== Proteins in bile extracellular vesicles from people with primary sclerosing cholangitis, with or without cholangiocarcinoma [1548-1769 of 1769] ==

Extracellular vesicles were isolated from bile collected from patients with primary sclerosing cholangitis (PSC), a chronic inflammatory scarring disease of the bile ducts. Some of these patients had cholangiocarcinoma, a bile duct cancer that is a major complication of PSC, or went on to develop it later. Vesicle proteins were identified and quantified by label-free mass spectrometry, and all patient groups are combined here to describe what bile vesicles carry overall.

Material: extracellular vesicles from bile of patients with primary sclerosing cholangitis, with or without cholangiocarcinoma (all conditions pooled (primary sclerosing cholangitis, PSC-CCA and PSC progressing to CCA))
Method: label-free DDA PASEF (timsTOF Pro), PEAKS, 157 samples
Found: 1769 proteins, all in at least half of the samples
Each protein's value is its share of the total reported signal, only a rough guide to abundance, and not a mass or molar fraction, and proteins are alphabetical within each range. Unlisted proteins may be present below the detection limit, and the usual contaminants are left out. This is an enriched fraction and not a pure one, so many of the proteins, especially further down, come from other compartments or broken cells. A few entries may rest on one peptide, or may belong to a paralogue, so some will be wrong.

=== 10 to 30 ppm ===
ACADSB (Short/branched chain specific acyl-CoA dehydrogenase, mitochondrial)	usual location: mitochondrion
ACBD5 (Acyl-CoA-binding domain-containing protein 5)	usual location: peroxisome
ACOT9 (Acyl-coenzyme A thioesterase 9, mitochondrial)	usual location: mitochondrion
ADD3 (Gamma-adducin)	usual location: cytoplasm and cytoskeleton
AKR1B10 (Aldo-keto reductase family 1 member B10)	usual location: lysosome and secreted
ANK2 (Ankyrin-2)	usual location: cytoplasm and cytoskeleton
AP1S1 (AP-1 complex subunit sigma-1A)	usual location: Golgi and cytoplasmic vesicle membrane
API5 (Apoptosis inhibitor 5)	usual location: nucleus and cytoplasm
ARHGDIA (Rho GDP-dissociation inhibitor 1)	usual location: cytoplasm
ARMCX3 (Armadillo repeat-containing X-linked protein 3)	usual location: mitochondrion and cytoplasm
BCL2L13 (Bcl-2-like protein 13)	usual location: mitochondrion and nucleus
CD38 (ADP-ribosyl cyclase/cyclic ADP-ribose hydrolase 1)	usual location: cell surface and membrane
CDC42BPB (Serine/threonine-protein kinase MRCK beta)	usual location: cytoplasm and cell membrane
CISD1 (CDGSH iron-sulfur domain-containing protein 1)	usual location: mitochondrion
CMAS (N-acylneuraminate cytidylyltransferase)	usual location: nucleus
COQ5 (2-methoxy-6-polyprenyl-1,4-benzoquinol methylase, mitochondrial)	usual location: mitochondrion
CPA3 (Mast cell carboxypeptidase A)	usual location: cytoplasmic vesicle and secretory vesicle
CUL1 (Cullin-1)
DCN (Decorin)	usual location: secreted and extracellular space
DHCR7 (7-dehydrocholesterol reductase)	usual location: endoplasmic reticulum
DNAJA4 (DnaJ homolog subfamily A member 4)	usual location: membrane
DNAJC10 (DnaJ homolog subfamily C member 10)	usual location: endoplasmic reticulum
DSTN (Destrin)
ECI2 (Enoyl-CoA delta isomerase 2)	usual location: mitochondrion and peroxisome
EEF1A1P5 (Putative elongation factor 1-alpha-like 3)	usual location: cytoplasm
EIF3E (Eukaryotic translation initiation factor 3 subunit E)	usual location: cytoplasm and nucleus
ENPP7 (Ectonucleotide pyrophosphatase/phosphodiesterase family member 7)	usual location: cell membrane
ESYT2 (Extended synaptotagmin-2)	usual location: cell membrane and endoplasmic reticulum
ETF1 (Eukaryotic peptide chain release factor subunit 1)	usual location: cytoplasm
FAM162A (Protein FAM162A)	usual location: mitochondrion
FBL (rRNA 2'-O-methyltransferase fibrillarin)	usual location: nucleus and nucleolus
FLNC (Filamin-C)	usual location: cytoplasm and membrane
FUCA2 (Plasma alpha-L-fucosidase)	usual location: secreted
GALNT2 (Polypeptide N-acetylgalactosaminyltransferase 2)	usual location: Golgi and secreted
GGT5 (Glutathione hydrolase 5 proenzyme)	usual location: membrane
GNA13 (Guanine nucleotide-binding protein subunit alpha-13)	usual location: cell membrane and melanosome
GNAI3 (Guanine nucleotide-binding protein G(i) subunit alpha-3)	usual location: cytoplasm and cell membrane
GPLD1 (Phosphatidylinositol-glycan-specific phospholipase D)	usual location: secreted
GRTP1 (Growth hormone-regulated TBC protein 1)
H2AZ2 (Histone H2A.V)	usual location: nucleus and chromosome
HACD3 (Very-long-chain (3R)-3-hydroxyacyl-CoA dehydratase 3)	usual location: endoplasmic reticulum
HLA-A (HLA class I histocompatibility antigen, A alpha chain)	usual location: cell membrane and endoplasmic reticulum
HLA-DQB1 (HLA class II histocompatibility antigen, DQ beta 1 chain)	usual location: cell membrane and endoplasmic reticulum
HNRNPH1 (Heterogeneous nuclear ribonucleoprotein H)	usual location: nucleus and nucleoplasm
ICAM3 (Intercellular adhesion molecule 3)	usual location: membrane
IGKV4-1 (Immunoglobulin kappa variable 4-1)	usual location: secreted and cell membrane
KALRN (Kalirin)	usual location: cytoplasm and cytoskeleton
KARS1 (Lysine--tRNA ligase)	usual location: cytoplasm and cytosol
LMNB2 (Lamin-B2)	usual location: nucleus
MASP2 (Mannan-binding lectin serine protease 2)	usual location: secreted
MEP1B (Meprin A subunit beta)	usual location: cell membrane and secreted
MTX1 (Metaxin-1)	usual location: membrane and mitochondrion
NDUFB7 (NADH dehydrogenase [ubiquinone] 1 beta subcomplex subunit 7)	usual location: mitochondrion
NDUFS7 (NADH dehydrogenase [ubiquinone] iron-sulfur protein 7, mitochondrial)	usual location: mitochondrion
NIPSNAP1 (Protein NipSnap homolog 1)	usual location: mitochondrion
NUP205 (Nuclear pore complex protein Nup205)	usual location: nucleus and nuclear pore complex
PGRMC2 (Membrane-associated progesterone receptor component 2)	usual location: membrane and nucleus
PNP (Purine nucleoside phosphorylase)	usual location: cytoplasm
PRAF2 (PRA1 family protein 2)	usual location: endosome membrane
PRDX4 (Peroxiredoxin-4)	usual location: cytoplasm and endoplasmic reticulum
PREB (Guanine nucleotide-exchange factor SEC12)	usual location: endoplasmic reticulum and nucleus
PRKACB (cAMP-dependent protein kinase catalytic subunit beta)	usual location: cytoplasm and cell membrane
PRMT1 (Protein arginine N-methyltransferase 1)	usual location: nucleus and nucleoplasm
RAB34 (Ras-related protein Rab-34)	usual location: cytoplasm and Golgi
RAB35 (Ras-related protein Rab-35)	usual location: cell membrane and membrane
RAB5C (Ras-related protein Rab-5C)	usual location: cell membrane and early endosome membrane
RAP2B (Ras-related protein Rap-2b)	usual location: recycling endosome membrane
RNF170 (E3 ubiquitin-protein ligase RNF170)	usual location: endoplasmic reticulum
ROCK2 (Rho-associated protein kinase 2)	usual location: cytoplasm and cell membrane
RPL10A (Large ribosomal subunit protein uL1)	usual location: cytoplasm
RPS13 (Small ribosomal subunit protein uS15)	usual location: cytoplasm and nucleus
SELENBP1 (Methanethiol oxidase)	usual location: nucleus and cytoplasm
SEPTIN2 (Septin-2)	usual location: cytoplasm and cytoskeleton
SLC30A7 (Zinc transporter 7)	usual location: Golgi and cytoplasmic vesicle
SLC34A2 (Sodium-dependent phosphate transport protein 2B)	usual location: apical cell membrane
SMPD3 (Sphingomyelin phosphodiesterase 3)	usual location: Golgi and cell membrane
STK38 (Serine/threonine-protein kinase 38)	usual location: nucleus and cytoplasm
UQCR10 (Cytochrome b-c1 complex subunit 9)	usual location: mitochondrion
VPS26B (Vacuolar protein sorting-associated protein 26B)	usual location: cytoplasm and membrane
XPNPEP1 (Xaa-Pro aminopeptidase 1)	usual location: cytoplasm and cytosol

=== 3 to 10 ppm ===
A2ML1 (Alpha-2-macroglobulin-like protein 1)	usual location: secreted
ABI1 (Abl interactor 1)	usual location: cytoplasm and nucleus
ACAA2 (3-ketoacyl-CoA thiolase, mitochondrial)	usual location: mitochondrion
AGTRAP (Type-1 angiotensin II receptor-associated protein)	usual location: endoplasmic reticulum and Golgi
ALPP (Alkaline phosphatase, placental type)	usual location: cell membrane
APOA2 (Apolipoprotein A-II)	usual location: secreted
APOF (Apolipoprotein F)	usual location: secreted
ARHGDIB (Rho GDP-dissociation inhibitor 2)	usual location: cytoplasm and cytosol
ARMC8 (Armadillo repeat-containing protein 8)	usual location: nucleus and cytoplasm
ATP1A4 (Sodium/potassium-transporting ATPase subunit alpha-4)	usual location: cell membrane
ATP2A1 (Sarcoplasmic/endoplasmic reticulum calcium ATPase 1)	usual location: endoplasmic reticulum and sarcoplasmic reticulum membrane
ATP6V1H (V-type proton ATPase subunit H)	usual location: cytoplasmic vesicle and clathrin-coated vesicle membrane
BIRC6 (Dual E2 ubiquitin-conjugating enzyme/E3 ubiquitin-protein ligase BIRC6)	usual location: Golgi and endosome
BUB3 (Mitotic checkpoint protein BUB3)	usual location: nucleus and chromosome
CALR (Calreticulin)	usual location: endoplasmic reticulum and cytoplasm
CCDC47 (PAT complex subunit CCDC47)	usual location: endoplasmic reticulum and rough endoplasmic reticulum membrane
CCT6B (T-complex protein 1 subunit zeta-2)	usual location: cytoplasm
CHP1 (Calcineurin B homologous protein 1)	usual location: nucleus and cytoplasm
CLCA4 (Calcium-activated chloride channel regulator 4)	usual location: cell membrane and apical cell membrane
CLDN2 (Claudin-2)	usual location: cell junction and tight junction
CPNE1 (Copine-1)	usual location: nucleus and cytoplasm
CRYL1 (Lambda-crystallin homolog)	usual location: cytoplasm
CTSB (Cathepsin B)	usual location: lysosome and melanosome
CXCR1 (C-X-C chemokine receptor type 1)	usual location: cell membrane
CYBC1 (Cytochrome b-245 chaperone 1)	usual location: endoplasmic reticulum
CYP20A1 (Cytochrome P450 20A1)	usual location: membrane
DCTN4 (Dynactin subunit 4)	usual location: cytoplasm and cytoskeleton
DEK (Protein DEK)	usual location: nucleus
DHRS7B (Dehydrogenase/reductase SDR family member 7B)	usual location: endoplasmic reticulum
DNM1L (Dynamin-1-like protein)	usual location: cytoplasm and cytosol
DSG3 (Desmoglein-3)	usual location: cell membrane and cell junction
EFEMP1 (EGF-containing fibulin-like extracellular matrix protein 1)	usual location: secreted and extracellular space
ELAVL1 (ELAV-like protein 1)	usual location: cytoplasm and nucleus
ENPP3 (Ectonucleotide pyrophosphatase/phosphodiesterase family member 3)	usual location: cell membrane and apical cell membrane
ERAP2 (Endoplasmic reticulum aminopeptidase 2)	usual location: endoplasmic reticulum
FABP1 (Fatty acid-binding protein, liver)	usual location: cytoplasm
FAF2 (FAS-associated factor 2)	usual location: cytoplasm and lipid droplet
FAM98B (Protein FAM98B)	usual location: nucleus and cytoplasm
FARP1 (FERM, ARHGEF and pleckstrin domain-containing protein 1)	usual location: cell membrane and synapse
FDPS (Farnesyl pyrophosphate synthase)	usual location: cytoplasm
FETUB (Fetuin-B)	usual location: secreted
FTCD (Formimidoyltransferase-cyclodeaminase)	usual location: cytoplasm and cytosol
GALC (Galactocerebrosidase)	usual location: lysosome
GALK1 (Galactokinase)
GCNT1 (Beta-1,3-galactosyl-O-glycosyl-glycoprotein beta-1,6-N-acetylglucosaminyltransferase)	usual location: Golgi
H1-0 (Histone H1.0)	usual location: nucleus and chromosome
H1-5 (Histone H1.5)	usual location: nucleus and chromosome
H2AC6 (Histone H2A type 1-C)	usual location: nucleus and chromosome
HBG2 (Hemoglobin subunit gamma-2)
HEATR5B (HEAT repeat-containing protein 5B)	usual location: cytoplasm and perinuclear region
HTT (Huntingtin)	usual location: cytoplasm and nucleus
HVCN1 (Voltage-gated hydrogen channel 1)	usual location: cell membrane and apical cell membrane
IGHV1-69 (Immunoglobulin heavy variable 1-69)	usual location: secreted and cell membrane
IGHV3-13 (Immunoglobulin heavy variable 3-13)	usual location: secreted and cell membrane
IGHV4-28 (Immunoglobulin heavy variable 4-28)	usual location: secreted and cell membrane
IGKV2D-30 (Immunoglobulin kappa variable 2D-30)	usual location: secreted and cell membrane
ITGB6 (Integrin beta-6)	usual location: cell membrane and cell junction
JAGN1 (Protein jagunal homolog 1)	usual location: endoplasmic reticulum
KCTD14 (BTB/POZ domain-containing protein KCTD14)
KIF2A (Kinesin-like protein KIF2A)	usual location: cytoplasm and cytoskeleton
LAMB1 (Laminin subunit beta-1)	usual location: secreted and extracellular space
LAMC1 (Laminin subunit gamma-1)	usual location: secreted and extracellular space
LANCL1 (Glutathione S-transferase LANCL1)	usual location: cytoplasm and cell membrane
LARS2 (Leucine--tRNA ligase, mitochondrial)	usual location: mitochondrion
LASP1 (LIM and SH3 domain protein 1)	usual location: cytoplasm and cell cortex
LTB4R (Leukotriene B4 receptor 1)	usual location: cell membrane
LY6D (Lymphocyte antigen 6D)	usual location: cell membrane
LY75 (Lymphocyte antigen 75)	usual location: membrane
MAPK3 (Mitogen-activated protein kinase 3)	usual location: cytoplasm and nucleus
MCEMP1 (Mast cell-expressed membrane protein 1)	usual location: membrane
MDH1 (Malate dehydrogenase, cytoplasmic)	usual location: cytoplasm and cytosol
MIA2 (Melanoma inhibitory activity protein 2)	usual location: endoplasmic reticulum
MPZL1 (Myelin protein zero-like protein 1)	usual location: membrane
MRPL24 (Large ribosomal subunit protein uL24m)	usual location: mitochondrion
MTOR (Serine/threonine-protein kinase mTOR)	usual location: lysosome and endoplasmic reticulum
MYO1G (Unconventional myosin-Ig)	usual location: cell membrane and cell projection
NBEA (Neurobeachin)	usual location: cytoplasm and membrane
NDUFA12 (NADH dehydrogenase [ubiquinone] 1 alpha subcomplex subunit 12)	usual location: mitochondrion
NIBAN1 (Protein Niban 1)	usual location: cytoplasm and membrane
NUP160 (Nuclear pore complex protein Nup160)	usual location: nucleus and nuclear pore complex
OSGEP (tRNA N6-adenosine threonylcarbamoyltransferase)	usual location: cytoplasm and nucleus
PAH (Phenylalanine-4-hydroxylase)
PCBP1 (Poly(rC)-binding protein 1)	usual location: nucleus and cytoplasm
PEBP1 (Phosphatidylethanolamine-binding protein 1)	usual location: cytoplasm
PKP3 (Plakophilin-3)	usual location: nucleus and cell junction
PPP2R5A (Serine/threonine-protein phosphatase 2A 56 kDa regulatory subunit alpha isoform)	usual location: cytoplasm and nucleus
PRKAR2A (cAMP-dependent protein kinase type II-alpha regulatory subunit)	usual location: cytoplasm and cell membrane
PSEN1 (Presenilin-1)	usual location: endoplasmic reticulum and Golgi
PYCR3 (Pyrroline-5-carboxylate reductase 3)	usual location: cytoplasm
RAB3D (Ras-related protein Rab-3D)	usual location: cell membrane
RAB4B (Ras-related protein Rab-4B)	usual location: cell membrane and early endosome membrane
RAB8B (Ras-related protein Rab-8B)	usual location: cell membrane and cytoplasmic vesicle
RHOT2 (Mitochondrial Rho GTPase 2)	usual location: mitochondrion
RHPN2 (Rhophilin-2)	usual location: cytoplasm and perinuclear region
RPS20 (Small ribosomal subunit protein uS10)	usual location: cytoplasm
S100A11 (Protein S100-A11)	usual location: cytoplasm and nucleus
SAR1B (Small COPII coat GTPase SAR1B)	usual location: endoplasmic reticulum and Golgi
SCARB1 (Scavenger receptor class B member 1)	usual location: cell membrane and membrane
SDC1 (Syndecan-1)	usual location: membrane and secreted
SERPINA7 (Thyroxine-binding globulin)	usual location: secreted
SGPL1 (Sphingosine-1-phosphate lyase 1)	usual location: endoplasmic reticulum
SLC13A2 (Solute carrier family 13 member 2)	usual location: apical cell membrane
SLC16A3 (Monocarboxylate transporter 4)	usual location: cell membrane and basolateral cell membrane
SLC1A1 (Excitatory amino acid transporter 3)	usual location: cell membrane and apical cell membrane
SLC25A12 (Electrogenic aspartate/glutamate antiporter SLC25A12, mitochondrial)	usual location: mitochondrion
SLC30A10 (Calcium/manganese antiporter SLC30A10)	usual location: cell membrane and Golgi
SLPI (Antileukoproteinase)	usual location: secreted
SMARCA2 (SWI/SNF-related matrix-associated actin-dependent regulator of chromatin subfamily A member 2)	usual location: nucleus
SNX2 (Sorting nexin-2)	usual location: early endosome membrane and cell projection
SNX4 (Sorting nexin-4)	usual location: early endosome membrane
SPP1 (Osteopontin)	usual location: secreted
SPTLC1 (Serine palmitoyltransferase 1)	usual location: endoplasmic reticulum
SPTLC2 (Serine palmitoyltransferase 2)	usual location: endoplasmic reticulum
STK39 (STE20/SPS1-related proline-alanine-rich protein kinase)	usual location: cytoplasm and nucleus
STS (Steryl-sulfatase)	usual location: cytoplasmic vesicle and secretory vesicle
STXBP1 (Syntaxin-binding protein 1)	usual location: cytoplasm and cytosol
SYNGR1 (Synaptogyrin-1)	usual location: cytoplasmic vesicle and secretory vesicle
SYNJ2BP (Synaptojanin-2-binding protein)	usual location: mitochondrion
TARDBP (TAR DNA-binding protein 43)	usual location: nucleus and cytoplasm
TESC (Calcineurin B homologous protein 3)	usual location: nucleus and cytoplasm
TFG (Protein TFG)	usual location: endoplasmic reticulum
TLR3 (Toll-like receptor 3)	usual location: endoplasmic reticulum and endosome membrane
TMEM245 (Transmembrane protein 245)	usual location: membrane
TMEM45B (Transmembrane protein 45B)	usual location: endosome membrane and lysosome
TMOD1 (Tropomodulin-1)	usual location: cytoplasm and cytoskeleton
TMPO (Lamina-associated polypeptide 2, isoforms beta/gamma)	usual location: nucleus and cytoplasm
TNPO1 (Transportin-1)	usual location: cytoplasm and nucleus
TUBB1 (Tubulin beta-1 chain)	usual location: cytoplasm and cytoskeleton
TUBB8 (Tubulin beta-8 chain)	usual location: cytoplasm and cytoskeleton
UBA7 (Ubiquitin-like modifier-activating enzyme 7)	usual location: cytoplasm and nucleus
UGT1A10 (UDP-glucuronosyltransferase 1A10)	usual location: endoplasmic reticulum
VAMP3 (Vesicle-associated membrane protein 3)	usual location: early endosome membrane and recycling endosome membrane
VAPB (Vesicle-associated membrane protein-associated protein B/C)	usual location: endoplasmic reticulum
VPS16 (Vacuolar protein sorting-associated protein 16 homolog)	usual location: late endosome membrane and lysosome
VPS4B (Vacuolar protein sorting-associated protein 4B)	usual location: late endosome membrane
VPS51 (Vacuolar protein sorting-associated protein 51 homolog)	usual location: Golgi and recycling endosome
VPS52 (Vacuolar protein sorting-associated protein 52 homolog)	usual location: Golgi and endosome membrane
WDR77 (Methylosome protein WDR77)	usual location: nucleus and cytoplasm
YIF1A (Protein YIF1A)	usual location: endoplasmic reticulum and Golgi
ZDHHC3 (Palmitoyltransferase ZDHHC3)	usual location: Golgi
ZZEF1 (Zinc finger ZZ-type and EF-hand domain-containing protein 1)

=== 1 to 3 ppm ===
UBE2NL (Putative ubiquitin-conjugating enzyme E2 N-like)